Title: Drosophila melanogaster Gfat1 (Glutamine--fructose-6-phosphate transaminase (isomerizing)) [Q7PLC7]

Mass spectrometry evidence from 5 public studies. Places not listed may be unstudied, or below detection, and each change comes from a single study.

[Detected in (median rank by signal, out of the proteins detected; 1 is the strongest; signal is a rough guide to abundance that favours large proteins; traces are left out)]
* larva | no. 1100 of 5100 (2 studies, 460 to 1600)
* midgut | no. 1100 of 2400 (1 study)
* prepupa | no. 2500 of 6900 (1 study)

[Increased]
* dissected guts of adult female Drosophila melanogaster | P. entomophila infection (16 h) vs uninfected | 1.7x (n=5)

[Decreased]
* indirect flight muscles of adult Drosophila melanogaster | salm knockdown vs wild type | 1.8x (n=2)
* whole third instar Drosophila melanogaster larvae | POLγ exonuclease-deficient mtDNA mutator vs tamas wild-type control | 2.2x (n=4)

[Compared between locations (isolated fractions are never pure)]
* Drosophila melanogaster | jump muscle vs flight muscle | 2x lower (n=2)